## Protein abundance in a control Streptomyces albus strain grown in liquid culture (1 to 457 of 1373)

Streptomyces albus is a Gram-positive soil actinobacterium widely used as a host for expressing natural-product gene clusters. This control strain carries no CYP119 gene. It was built alongside strains expressing CYP119, the scaffold protein for an iridium-containing artificial metalloenzyme. Cells were grown for one day in TSB medium in shaken test tubes at 30 °C and harvested whole for proteomics.

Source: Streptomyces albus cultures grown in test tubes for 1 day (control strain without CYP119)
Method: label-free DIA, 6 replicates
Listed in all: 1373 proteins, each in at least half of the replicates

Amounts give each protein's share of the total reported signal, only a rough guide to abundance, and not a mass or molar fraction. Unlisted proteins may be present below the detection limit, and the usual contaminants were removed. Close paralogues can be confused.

groL – 60 kDa chaperonin | 4.6%
tuf – Elongation factor Tu | 2%
SSHG_04225 – Peptide transport system secreted peptide-binding protein | 1.3%
SSHG_03778 – Phenylacetic acid degradation protein paaN | 1.2%
SSHG_04049 – NAD-glutamate dehydrogenase | 1.2%
atpA – ATP synthase subunit alpha | 1.1%
rpoC – DNA-directed RNA polymerase subunit beta' | 0.94%
atpD – ATP synthase subunit beta | 0.92%
SSHG_05144 – Aconitate hydratase | 0.82%
SSHG_01060 – 30S ribosomal protein S1 | 0.8%
dnaK – Chaperone protein DnaK | 0.8%
SSHG_04400 – Alpha-ketoglutarate decarboxylase | 0.71%
SSHG_01023 – Glyceraldehyde-3-phosphate dehydrogenase | 0.7%
SSHG_05149 – Xylose binding protein | 0.7%
SSHG_03507 – Tellurium resistance protein | 0.68%
SSHG_00698 – Isocitrate dehydrogenase | 0.65%
SSHG_01238 – Dihydrolipoamide acetyltransferase component of pyruvate dehydrogenase complex | 0.63%
pckG – Phosphoenolpyruvate carboxykinase | 0.62%
rpsB – 30S ribosomal protein S2 | 0.61%
rplE – 50S ribosomal protein L5 | 0.61%
sucC – Succinate--CoA ligase | 0.6%
pnp – Polyribonucleotide nucleotidyltransferase | 0.59%
fusA – Elongation factor G | 0.59%
SSHG_01707 – Citrate synthase | 0.55%
rpoB – DNA-directed RNA polymerase subunit beta | 0.53%
groS – 10 kDa chaperonin | 0.5%
rplL – 50S ribosomal protein L7/L12 | 0.48%
SSHG_00896 – Alanine dehydrogenase | 0.47%
tig – Trigger factor | 0.46%
pdxS – Pyridoxal 5'-phosphate synthase subunit PdxS | 0.46%
pepA – Probable cytosol aminopeptidase | 0.46%
SSHG_03120 – Tellurium resistance protein | 0.46%
SSHG_05825 – Uncharacterized protein | 0.45%
SSHG_04843 – Glutamate binding protein | 0.45%
rpsD – 30S ribosomal protein S4 | 0.45%
SSHG_01237 – Dihydrolipoyl dehydrogenase | 0.45%
rpsG – 30S ribosomal protein S7 | 0.44%
SSHG_02453 – ATP-dependent Clp protease | 0.44%
eno – Enolase | 0.44%
SSHG_04086 – DNA-binding protein Hu | 0.44%
SSHG_04749 – 4-aminobutyrate aminotransferase | 0.43%
rpsE – 30S ribosomal protein S5 | 0.43%
mdh – Malate dehydrogenase | 0.42%
rpoA – DNA-directed RNA polymerase subunit alpha | 0.42%
SSHG_01410 – Tellurium resistance protein | 0.42%
rplA – 50S ribosomal protein L1 | 0.41%
sucD – Succinate--CoA ligase | 0.4%
SSHG_03029 – Uncharacterized protein | 0.4%
SSHG_01631 – Aminopeptidase N | 0.4%
rplD – 50S ribosomal protein L4 | 0.39%
secA – Protein translocase subunit SecA | 0.38%
rplB – 50S ribosomal protein L2 | 0.37%
SSHG_01413 – Pyruvate dehydrogenase E1 component | 0.37%
clpP – ATP-dependent Clp protease proteolytic subunit | 0.35%
SSHG_02294 – NADH-quinone oxidoreductase | 0.35%
SSHG_04620 – Delta-1-pyrroline-5-carboxylate dehydrogenase | 0.35%
rpsF – 30S ribosomal protein S6 | 0.33%
glyA – Serine hydroxymethyltransferase | 0.33%
rplF – 50S ribosomal protein L6 | 0.32%
atpH – ATP synthase subunit delta | 0.32%
rpsP – 30S ribosomal protein S16 | 0.32%
SSHG_01549 – Tricorn protease homolog | 0.31%
guaB – Inosine-5'-monophosphate dehydrogenase | 0.31%
ahcY – Adenosylhomocysteinase | 0.31%
SSHG_01065 – Formate dehydrogenase | 0.3%
SSHG_03780 – Phenylacetate-coenzyme A ligase | 0.3%
rplI – 50S ribosomal protein L9 | 0.3%
tsf – Elongation factor Ts | 0.29%
SSHG_00584 – Uncharacterized protein | 0.29%
SSHG_04330 – Catalase | 0.28%
glyQS – Glycine--tRNA ligase | 0.28%
metK – S-adenosylmethionine synthase | 0.27%
tal – Transaldolase | 0.27%
rplJ – 50S ribosomal protein L10 | 0.27%
rplC – 50S ribosomal protein L3 | 0.27%
SSHG_03453 – ABC transport system ATP-binding protein | 0.27%
rpsC – 30S ribosomal protein S3 | 0.26%
pheT – Phenylalanine--tRNA ligase beta subunit | 0.26%
infB – Translation initiation factor IF-2 | 0.26%
rpsH – 30S ribosomal protein S8 | 0.26%
SSHG_04901 – Protease | 0.26%
pgk – Phosphoglycerate kinase | 0.25%
aspS – Aspartate--tRNA ligase | 0.25%
SSHG_01916 – Acyl-CoA carboxylase | 0.25%
SSHG_03740 – GntR-family transcriptional regulator | 0.25%
SSHG_03032 – Xaa-Pro aminopeptidase 1 | 0.25%
rpsM – 30S ribosomal protein S13 | 0.24%
SSHG_01014 – Transketolase | 0.24%
SSHG_04900 – Zinc protease | 0.24%
SSHG_01255 – Glutamine synthetase | 0.24%
rplR – 50S ribosomal protein L18 | 0.24%
SSHG_04128 – 4-hydroxyphenylpyruvate dioxygenase | 0.24%
serC – Phosphoserine aminotransferase | 0.23%
SSHG_05647 – Nucleotide sugar-1-phosphate transferase | 0.23%
SSHG_02000 – Succinate dehydrogenase flavoprotein subunit | 0.23%
rpsI – 30S ribosomal protein S9 | 0.23%
atpG – ATP synthase gamma chain | 0.22%
SSHG_00058 – MelE protein | 0.22%
SSHG_05826 – Oxidoreductase | 0.22%
SSHG_04264 – Enoyl-CoA hydratase/isomerase | 0.22%
atpF – ATP synthase subunit b | 0.22%
SSHG_00060 – 2-succinylbenzoate-CoA ligase | 0.22%
SSHG_04753 – Aldehyde dehydrogenase | 0.22%
rplQ – 50S ribosomal protein L17 | 0.21%
SSHG_03106 – Valine dehydrogenase | 0.21%
ftsH – ATP-dependent zinc metalloprotease FtsH | 0.21%
rpsJ – 30S ribosomal protein S10 | 0.21%
frr – Ribosome-recycling factor | 0.21%
SSHG_04489 – Thiolase FadA | 0.21%
rpsQ – 30S ribosomal protein S17 | 0.21%
rplM – 50S ribosomal protein L13 | 0.2%
SSHG_01799 – Fructose-1,6-bisphosphatase | 0.2%
SSHG_01623 – Superoxide dismutase | 0.2%
gpmA – 2,3-bisphosphoglycerate-dependent phosphoglycerate mutase | 0.2%
rpsL – 30S ribosomal protein S12 | 0.2%
SSHG_00057 – Actinomycin synthetase II | 0.2%
SSHG_03176 – Aspartokinase | 0.2%
SSHG_01729 – Acetyl/propionyl CoA carboxylase alpha subunit | 0.2%
rplW – 50S ribosomal protein L23 | 0.19%
gltX – Glutamate--tRNA ligase | 0.19%
SSHG_02742 – Fructose-bisphosphate aldolase | 0.19%
SSHG_00095 – Polyketide synthase | 0.19%
SSHG_02609 – Sulfurtransferase | 0.19%
hpf – Ribosome hibernation promoting factor | 0.19%
rpsO – 30S ribosomal protein S15 | 0.19%
SSHG_02890 – E1-alpha branched-chain alpha keto acid dehydrogenase | 0.18%
rplP – 50S ribosomal protein L16 | 0.18%
SSHG_04486 – Cellulose-binding protein | 0.18%
arc – AAA ATPase forming ring-shaped complexes | 0.18%
rplT – 50S ribosomal protein L20 | 0.18%
SSHG_02964 – Aminoacyltransferase | 0.18%
rplO – 50S ribosomal protein L15 | 0.18%
SSHG_03036 – Topoisomerase II | 0.17%
SSHG_05832 – Electron transfer flavoprotein | 0.17%
SSHG_04228 – Peptide ABC transporter ATP-binding protein | 0.17%
SSHG_04300 – Molybdopterin biosynthesis-like protein MoeZ | 0.17%
ppc – Phosphoenolpyruvate carboxylase | 0.17%
SSHG_03775 – 3-hydroxybutyryl-CoA dehydrogenase | 0.17%
SSHG_03777 – Beta-ketoadipyl CoA thiolase | 0.17%
SSHG_04474 – 3-hydroxyacyl-CoA dehydrogenase | 0.17%
rpsS – 30S ribosomal protein S19 | 0.17%
SSHG_04734 – Aldehyde dehydrogenase | 0.17%
SSHG_00056 – Actinomycin synthetase II | 0.17%
SSHG_01486 – Pyruvate, phosphate dikinase | 0.17%
SSHG_00613 – Uncharacterized protein | 0.17%
SSHG_03948 – Cystathionine beta-synthase | 0.16%
valS – Valine--tRNA ligase | 0.16%
SSHG_04478 – Uncharacterized protein | 0.16%
SSHG_04970 – Glyceraldehyde-3-phosphate dehydrogenase | 0.16%
guaA – GMP synthase [glutamine-hydrolyzing] | 0.16%
gcvP – Glycine dehydrogenase (decarboxylating) | 0.16%
SSHG_02228 – Aminotransferase | 0.16%
acsA – Acetyl-coenzyme A synthetase | 0.16%
SSHG_03580 – Cytochrome P450 | 0.16%
gatB – Aspartyl/glutamyl-tRNA(Asn/Gln) amidotransferase subunit B | 0.16%
SSHG_01672 – ABC transporter ATP-binding protein | 0.16%
SSHG_00067 – Reductase | 0.16%
SSHG_00286 – Succinate dehydrogenase flavoprotein subunit | 0.16%
SSHG_03205 – Transcriptional regulator | 0.15%
SSHG_00093 – Polyketide synthase | 0.15%
SSHG_04732 – Aminotransferase class III | 0.15%
SSHG_04085 – Malate oxidoreductase | 0.15%
SSHG_00398 – Adenylosuccinate lyase | 0.15%
SSHG_01731 – Acyl-CoA dehydrogenase | 0.15%
rplK – 50S ribosomal protein L11 | 0.15%
SSHG_05150 – ABC transporter ATP-binding protein | 0.15%
SSHG_04367 – Predicted protein | 0.15%
SSHG_04547 – Enoyl-coA hydratase | 0.15%
SSHG_02915 – Peptidyl-prolyl cis-trans isomerase | 0.15%
SSHG_01208 – Ubiquinol-cytochrome c reductase iron-sulfur 'Rieske' subunit | 0.15%
SSHG_04224 – GTP-binding elongation factor | 0.14%
adk – Adenylate kinase | 0.14%
SSHG_02841 – Secreted protein | 0.14%
ftsZ – Cell division protein FtsZ | 0.14%
SSHG_01431 – 3-oxoacyl-[acyl-carrier-protein] synthase 2 | 0.14%
rplV – 50S ribosomal protein L22 | 0.14%
carB – Carbamoyl-phosphate synthase large chain | 0.14%
ndk – Nucleoside diphosphate kinase | 0.14%
SSHG_01136 – Cell wall synthesis protein Wag31 | 0.14%
SSHG_01411 – Thiol-specific antioxidant protein | 0.14%
rplX – 50S ribosomal protein L24 | 0.14%
purC – Phosphoribosylaminoimidazole-succinocarboxamide synthase | 0.14%
SSHG_04613 – D-3-phosphoglycerate dehydrogenase | 0.14%
SSHG_04975 – S-adenosyl methyltransferase | 0.14%
glmU – Bifunctional protein GlmU | 0.13%
gyrA – DNA gyrase subunit A | 0.13%
purD – Phosphoribosylamine--glycine ligase | 0.13%
clpB – Chaperone protein ClpB | 0.13%
SSHG_01072 – Two-component system response regulator | 0.13%
SSHG_04444 – Threonine synthase | 0.13%
zwf – Glucose-6-phosphate 1-dehydrogenase | 0.13%
SSHG_03773 – Uncharacterized protein | 0.13%
SSHG_01001 – ABC transporter ATP-binding subunit | 0.13%
SSHG_02128 – Inositol-5-monophosphate dehydrogenase | 0.13%
SSHG_05115 – Cytochrome P450 monooxygenase | 0.13%
rpmA – 50S ribosomal protein L27 | 0.13%
SSHG_01174 – Phospho-2-dehydro-3-deoxyheptonate aldolase | 0.13%
SSHG_02376 – Unk1 protein | 0.13%
SSHG_04327 – UPF0182 protein SSHG_04327 | 0.13%
SSHG_04518 – Pyruvate kinase | 0.12%
ilvC – Ketol-acid reductoisomerase (NADP(+)) | 0.12%
SSHG_05168 – Uncharacterized protein | 0.12%
nuoC – NADH-quinone oxidoreductase subunit C | 0.12%
SSHG_01074 – Pyruvate kinase | 0.12%
thyX – Flavin-dependent thymidylate synthase | 0.12%
SSHG_01804 – Fumarate hydratase class I | 0.12%
SSHG_01626 – Aminopeptidase N | 0.12%
SSHG_00920 – Secreted protein | 0.12%
SSHG_00098 – Polyketide synthase | 0.12%
SSHG_01908 – Enoyl-CoA hydratase | 0.12%
SSHG_02343 – Cold shock protein | 0.12%
SSHG_02876 – Branched-chain alpha keto acid dehydrogenase E1 beta subunit | 0.12%
SSHG_03715 – DNA-binding protein | 0.12%
murG – UDP-N-acetylglucosamine--N-acetylmuramyl-(pentapeptide) pyrophosphoryl-undecaprenol N-acetylglucosamine transferase | 0.11%
SSHG_03770 – Phenylacetic acid degradation NADH oxidoreductase PaaE | 0.11%
SSHG_04575 – Extracellular solute-binding protein | 0.11%
ffh – Signal recognition particle protein | 0.11%
SSHG_03772 – Phenylacetic acid degradation protein PaaC | 0.11%
SSHG_02937 – Beta sliding clamp | 0.11%
gcvT – Aminomethyltransferase | 0.11%
SSHG_03097 – ABC transporter ATP-binding protein | 0.11%
nuoD – NADH-quinone oxidoreductase subunit D | 0.11%
rplN – 50S ribosomal protein L14 | 0.11%
SSHG_00055 – Phthiocerol/phthiodiolone dimycocerosyl transferase | 0.11%
SSHG_00939 – 3-oxacyl-(ACP) reductase | 0.11%
SSHG_00092 – Polyketide synthase | 0.11%
lysS – Lysine--tRNA ligase | 0.11%
SSHG_04899 – DNA topoisomerase (ATP-hydrolyzing) | 0.11%
SSHG_02239 – UPF0234 protein SSHG_02239 | 0.11%
SSHG_00979 – LPXTG cell wall anchor domain-containing protein | 0.11%
SSHG_00938 – Enoyl-[acyl-carrier-protein] reductase | 0.11%
SSHG_05611 – Acyl-[acyl-carrier protein] desaturase | 0.11%
SSHG_05073 – ABC-type Fe3+-hydroxamate transport system | 0.11%
SSHG_05804 – Secreted protein | 0.11%
SSHG_02959 – 1L-myo-inositol-1-phosphate synthase | 0.1%
SSHG_05159 – 3-ketoacyl-CoA thiolase/acetyl-CoA acetyltransferase | 0.1%
nusG – Transcription termination/antitermination protein NusG | 0.1%
SSHG_02889 – 3-methyl-2-oxobutanoate dehydrogenase subunit E1-beta | 0.1%
SSHG_00061 – Uncharacterized protein | 0.1%
SSHG_03741 – Uncharacterized protein | 0.1%
rpsR – 30S ribosomal protein S18 | 0.1%
SSHG_02257 – 2-oxoglutarate ferredoxin oxidoreductase | 0.1%
SSHG_04844 – Glutamate uptake system ATP-binding protein | 0.1%
SSHG_01982 – Uncharacterized protein | 0.1%
SSHG_02875 – Branched-chain alpha-keto acid dehydrogenase subunit E2 | 0.1%
SSHG_01955 – Thymidine phosphorylase | 0.099%
SSHG_04510 – Isobutyryl-CoA mutase | 0.099%
prs – Ribose-phosphate pyrophosphokinase | 0.097%
SSHG_03628 – Threonine dehydratase | 0.097%
glmS – Glutamine--fructose-6-phosphate aminotransferase [isomerizing] | 0.096%
SSHG_00766 – Proteasome component | 0.096%
leuS – Leucine--tRNA ligase | 0.096%
thrS – Threonine--tRNA ligase | 0.095%
aroC – Chorismate synthase | 0.095%
gatA – Glutamyl-tRNA(Gln) amidotransferase subunit A | 0.095%
proS – Proline--tRNA ligase | 0.094%
SSHG_00094 – Polyketide synthase | 0.094%
SSHG_00087 | 0.094%
mqnC – Cyclic dehypoxanthine futalosine synthase | 0.094%
SSHG_03774 – Phenylacetic acid degradation protein PaaA | 0.094%
purS – Phosphoribosylformylglycinamidine synthase subunit PurS | 0.093%
pat – Putative phenylalanine aminotransferase | 0.093%
SSHG_05831 – Electron transfer flavoprotein, beta subunit | 0.093%
rplU – 50S ribosomal protein L21 | 0.092%
SSHG_04290 – ATP-binding protein | 0.092%
pyrG – CTP synthase | 0.092%
rnj – Ribonuclease J | 0.09%
psd – Phosphatidylserine decarboxylase proenzyme | 0.09%
SSHG_04229 – ABC transporter | 0.09%
SSHG_01227 – Phage shock protein A | 0.089%
purL – Phosphoribosylformylglycinamidine synthase subunit PurL | 0.089%
asd – Aspartate-semialdehyde dehydrogenase | 0.089%
SSHG_00354 – Glutamine amidotransferase | 0.088%
alaS – Alanine--tRNA ligase | 0.088%
pyrH – Uridylate kinase | 0.088%
folD – Bifunctional protein FolD | 0.088%
purH – Bifunctional purine biosynthesis protein PurH | 0.087%
SSHG_02963 – Uncharacterized protein | 0.087%
SSHG_02877 – Branched-chain alpha-keto acid dehydrogenase E1-alpha subunit | 0.087%
SSHG_01209 – Cytochrome C heme-binding subunit | 0.086%
pdxT – Pyridoxal 5'-phosphate synthase subunit PdxT | 0.086%
hemL – Glutamate-1-semialdehyde 2,1-aminomutase | 0.085%
argS – Arginine--tRNA ligase | 0.085%
SSHG_02950 – Thioredoxin reductase | 0.085%
SSHG_00133 – Substrate binding protein | 0.085%
SSHG_04379 – Superoxide dismutase | 0.084%
pheS – Phenylalanine--tRNA ligase alpha subunit | 0.084%
SSHG_02285 – Fumarylacetoacetase | 0.084%
SSHG_01558 – Acyl-CoA synthetase | 0.084%
SSHG_04868 – Vitamin B12-dependent ribonucleotide reductase | 0.083%
infC – Translation initiation factor IF-3 | 0.083%
SSHG_00593 – DNA-binding protein | 0.083%
SSHG_00917 – Sporulation-control protein | 0.083%
SSHG_01462 – Ferredoxin reductase | 0.082%
SSHG_05158 – Fatty acid oxidation complex alpha-subunit | 0.082%
SSHG_05082 – LuxR family two-component system response regulator | 0.082%
SSHG_01003 – Iron-regulated ABC-type transporter | 0.081%
SSHG_04915 – FAD-dependent oxidoreductase | 0.081%
pafA – Pup--protein ligase | 0.081%
upp – Uracil phosphoribosyltransferase | 0.081%
SSHG_05079 – Cytochrome c oxidase subunit 1 | 0.081%
SSHG_04420 – Oxygenase subunit | 0.08%
ppa – Inorganic pyrophosphatase | 0.08%
SSHG_03173 – Uncharacterized protein | 0.08%
SSHG_05242 – Predicted protein | 0.079%
SSHG_04321 – Uncharacterized protein | 0.079%
SSHG_01004 – Iron-regulated ABC-type transporter | 0.079%
SSHG_00956 – Oxidoreductase | 0.079%
SSHG_01434 – Beta-glucosidase | 0.079%
SSHG_00748 | 0.079%
metG – Methionine--tRNA ligase | 0.079%
SSHG_01067 – Branched chain amino acid binding protein | 0.078%
dxs – 1-deoxy-D-xylulose-5-phosphate synthase | 0.078%
SSHG_01273 – Methylmalonyl-CoA mutase subunit mutB | 0.078%
rpmC – 50S ribosomal protein L29 | 0.078%
SSHG_05588 – Enoyl-CoA hydratase | 0.078%
SSHG_01698 – Methylmalonic semialdehyde dehydrogenase | 0.078%
SSHG_04589 – Short chain dehydrogenase | 0.078%
SSHG_05280 – Acetyl-coenzyme A synthetase | 0.077%
SSHG_04251 – N-succinyldiaminopimelate aminotransferase | 0.076%
hisS – Histidine--tRNA ligase | 0.076%
SSHG_01602 – Rod shape-determining protein | 0.076%
priA – Phosphoribosyl isomerase A | 0.076%
SSHG_04978 – Stress response protein | 0.075%
SSHG_05827 – Aldolase | 0.075%
cmk – Cytidylate kinase | 0.075%
prfB – Peptide chain release factor 2 | 0.075%
SSHG_02936 – Phosphogluconate dehydrogenase | 0.075%
SSHG_01215 – Cytochrome c oxidase subunit II | 0.075%
polA – DNA polymerase I | 0.075%
SSHG_02291 – NADH dehydrogenase subunit J | 0.074%
SSHG_00922 – ABC transporter ATP-binding subunit | 0.074%
SSHG_00059 – Uncharacterized protein | 0.074%
dapA – 4-hydroxy-tetrahydrodipicolinate synthase | 0.074%
SSHG_02372 – Phosphoglycerate mutase | 0.073%
SSHG_01253 – Integral membrane protein | 0.073%
SSHG_00487 – Uncharacterized protein | 0.073%
SSHG_03717 – Predicted protein | 0.073%
SSHG_05888 – DeoR-family transcriptional regulator | 0.072%
SSHG_01897 – Cystathionine gamma-synthase | 0.072%
SSHG_03452 – ABC transport system transmembrane protein | 0.072%
der | 0.072%
SSHG_01920 – Dihydrolipoamide dehydrogenase | 0.072%
SSHG_00064 – Phenylacetate-CoA oxygenase | 0.071%
apeB – Probable M18 family aminopeptidase 2 | 0.071%
trpD – Anthranilate phosphoribosyltransferase | 0.071%
carA – Carbamoyl-phosphate synthase small chain | 0.07%
rpsK – 30S ribosomal protein S11 | 0.07%
tyrS – Tyrosine--tRNA ligase | 0.07%
SSHG_03776 – Enoyl-CoA hydratase | 0.069%
prcB – Proteasome subunit beta | 0.069%
purQ – Phosphoribosylformylglycinamidine synthase subunit PurQ | 0.069%
argG – Argininosuccinate synthase | 0.068%
rplY – 50S ribosomal protein L25 | 0.068%
SSHG_02296 – ATP synthase subunit E | 0.068%
SSHG_05088 – Pyruvate dehydrogenase E1 component | 0.068%
SSHG_04806 – Regulatory protein | 0.068%
SSHG_04926 – DUF3710 domain-containing protein | 0.067%
SSHG_05838 – Dipeptidase | 0.067%
pfkA – ATP-dependent 6-phosphofructokinase | 0.067%
ung – Uracil-DNA glycosylase | 0.067%
SSHG_03576 – Sensor histidine kinase | 0.067%
mshC – L-cysteine:1D-myo-inositol 2-amino-2-deoxy-alpha-D-glucopyranoside ligase | 0.066%
SSHG_01548 – Hit-family protein | 0.066%
C0Q91_30645 – 2-polyprenyl-6-methoxyphenol hydroxylase | 0.066%
hutU – Urocanate hydratase | 0.066%
SSHG_00763 – Proteasome endopeptidase complex | 0.066%
SSHG_02100 – Two-component system response regulator | 0.066%
SSHG_04657 – Histidine kinase | 0.066%
SSHG_01105 – TIGR03085 family protein | 0.066%
SSHG_01217 – Kinase | 0.065%
SSHG_03413 – Carboxylase | 0.065%
SSHG_00619 – Secreted protein | 0.064%
SSHG_03010 – Cytochrome oxidase subunit I | 0.064%
nuoB – NADH-quinone oxidoreductase subunit B | 0.064%
SSHG_01629 – Serine protease | 0.064%
SSHG_03602 – Uncharacterized protein | 0.064%
SSHG_01824 – Oxidoreductase | 0.064%
SSHG_05247 – Dihydrolipoyl dehydrogenase | 0.064%
SSHG_02302 – Electron transfer oxidoreductase | 0.063%
SSHG_01543 – 1-aminocyclopropane-1-carboxylate deaminase | 0.063%
SSHG_04144 – Uncharacterized protein | 0.063%
SSHG_01984 – Dehydrogenase/reductase SDR family member 11 | 0.063%
SSHG_05100 – Monooxygenase | 0.063%
SSHG_04650 – ATP/GTP-binding protein | 0.063%
SSHG_02968 – Single-stranded DNA-binding protein | 0.063%
SSHG_03981 – Fatty acid acyl-CoA dehydrogenase | 0.063%
SSHG_03181 – Peptide hydrolase | 0.063%
gyrB – DNA gyrase subunit B | 0.062%
SSHG_02455 – Uncharacterized protein | 0.062%
aroB – 3-dehydroquinate synthase | 0.062%
murF – UDP-N-acetylmuramoyl-tripeptide--D-alanyl-D-alanine ligase | 0.062%
SSHG_03610 – NDP-4-keto-6-deoxy-L-hexose 2,3-reductase | 0.062%
SSHG_03938 – ABC transporter ATP-binding protein | 0.062%
SSHG_03228 – Anti-sigma factor antagonist | 0.062%
SSHG_03654 – Citrate synthase 2 | 0.062%
SSHG_03459 – Anti-sigma-factor antagonist | 0.06%
SSHG_01036 – Export associated protein | 0.06%
SSHG_03946 – Acetyl-CoA acetyltransferase | 0.06%
infA – Translation initiation factor IF-1 | 0.06%
SSHG_01592 – Uncharacterized protein | 0.059%
SSHG_01019 – Glucose-6-phosphate isomerase 2 | 0.059%
SSHG_01428 | 0.058%
SSHG_00491 – Mannose-1-phosphate guanyltransferase | 0.058%
SSHG_03581 – Acyl-CoA oxidase | 0.058%
SSHG_04648 – Carboxyl transferase | 0.058%
SSHG_05084 – Uncharacterized protein | 0.058%
SSHG_00347 – Oxidoreductase | 0.058%
SSHG_01046 – SAM-dependent methyltransferase | 0.057%
SSHG_02881 – Bacterial proteasome activator | 0.057%
SSHG_00460 – Amidase | 0.057%
SSHG_00346 – Hydrolase | 0.057%
SSHG_00964 – Transcriptional regulator | 0.057%
SSHG_04385 – Secreted protein | 0.057%
SSHG_01960 – Lipoprotein | 0.057%
C0Q92_15870 – Chromosome partitioning protein ParB | 0.056%
SSHG_03980 – UDP-glucose 6-dehydrogenase | 0.056%
mqnE – Aminodeoxyfutalosine synthase | 0.056%
SSHG_05886 – Fructose-specific permease | 0.055%
SSHG_00100 – Polyketide synthase | 0.055%
SSHG_00409 – Uncharacterized protein | 0.055%
fabH – 3-oxoacyl-[acyl-carrier-protein] synthase 3 | 0.055%
acpP – Acyl carrier protein | 0.055%
SSHG_04807 – Histidine kinase | 0.055%
proA – Gamma-glutamyl phosphate reductase | 0.054%
SSHG_03108 – MerR-family transcriptional regulator | 0.054%
SSHG_02258 – 2-oxoglutarate ferredoxin oxidoreductase subunit beta | 0.054%
SSHG_00581 – Coenzyme A biosynthesis bifunctional protein CoaBC | 0.054%
nusA – Transcription termination/antitermination protein NusA | 0.054%
SSHG_05111 – Roadblock/LC7 family protein | 0.054%
SSHG_02295 – NADH-quinone oxidoreductase subunit F | 0.053%
SSHG_04918 – Inositol-1-monophosphatase | 0.053%
SSHG_03974 – Dipeptidase | 0.053%
SSHG_01221 – Uncharacterized protein | 0.053%
murE – UDP-N-acetylmuramoyl-L-alanyl-D-glutamate--2,6-diaminopimelate ligase | 0.053%
SSHG_01307 – Glutamine synthetase | 0.053%
secD – Multifunctional fusion protein | 0.052%
SSHG_01125 – DSBA oxidoreductase | 0.052%
grpE – Protein GrpE | 0.052%
dxr – 1-deoxy-D-xylulose 5-phosphate reductoisomerase | 0.052%
SSHG_01271 – Cobaltochelatase | 0.052%
SSHG_01356 – Uncharacterized protein | 0.052%
SSHG_01183 – Glucose kinase GlkA | 0.052%
SSHG_00453 – Solute binding transport lipoprotein | 0.052%
SSHG_01605 – Folylpolyglutamate synthase | 0.052%
purA – Adenylosuccinate synthetase | 0.052%
SSHG_05482 – Uncharacterized protein | 0.052%
SSHG_01728 – Acetyl/propionyl CoA carboxylase | 0.051%
ahpD – Alkyl hydroperoxide reductase AhpD | 0.051%
ychF – Ribosome-binding ATPase YchF | 0.051%
SSHG_01272 – Methylmalonyl-CoA small subunit | 0.051%
SSHG_02396 – Delta-aminolevulinic acid dehydratase | 0.05%
cofD – 2-phospho-L-lactate transferase | 0.05%
ispG – 4-hydroxy-3-methylbut-2-en-1-yl diphosphate synthase (flavodoxin) | 0.05%
SSHG_02075 – Isobutiryl CoA mutase, small subunit | 0.05%
SSHG_00090 – Polyketide synthase | 0.05%
SSHG_01911 – Propionyl-CoA carboxylase, beta subunit | 0.05%

The chaperonin GroEL and elongation factor Tu lead the list, followed by ribosomal proteins, RNA polymerase subunits, ATP synthase and central carbon metabolism enzymes, as expected for growing bacterial cells. Several tellurium resistance (Ter-family) proteins also rank among the abundant proteins. These stress proteins are common in Streptomyces.